Galea extracellular metabolites at day 7 versus day 3 of S. aureus craniotomy infection in mice (HILIC, positive mode)

In this mouse model, a skull bone flap is coated with Staphylococcus aureus USA300 and put back, and a biofilm develops on the bone over the following weeks. The galea, the fibrous scalp layer over the infected flap, was homogenized at 3 and 7 days after infection. Small molecules were then extracted in methanol from homogenate supernatant that had been cleared of cells.

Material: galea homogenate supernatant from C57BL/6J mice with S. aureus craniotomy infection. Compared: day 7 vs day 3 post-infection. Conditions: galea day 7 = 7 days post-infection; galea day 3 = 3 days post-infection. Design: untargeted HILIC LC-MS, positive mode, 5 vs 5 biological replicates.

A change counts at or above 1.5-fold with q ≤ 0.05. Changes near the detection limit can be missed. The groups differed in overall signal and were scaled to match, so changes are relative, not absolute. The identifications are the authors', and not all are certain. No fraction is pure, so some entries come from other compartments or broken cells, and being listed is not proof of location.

Of 116 compounds compared, 2 were higher and 6 lower in “galea day 7” than in “galea day 3”.

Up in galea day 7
Compound	Factor	Same direction in
8-Hydroxy-2'-deoxyguanosine	5.1-fold	5/5
Sedoheptulose 7-phosphate	2.8-fold	5/5

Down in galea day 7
Name	Factor	Same direction in
Valine	5.3-fold	5/5
IMP	4.1-fold	5/5
gamma-Butyrobetaine	2.1-fold	4/5
Adenine	2-fold	5/5
Glutamylserine	1.8-fold	5/5
UMP	1.5-fold	5/5

8-Hydroxy-2'-deoxyguanosine, a marker of oxidative DNA damage, rises by day 7, while the nucleotides IMP and UMP and the purine base adenine fall. Each time point comes from a separately operated group of mice, so differences between cohorts add to the effect of time.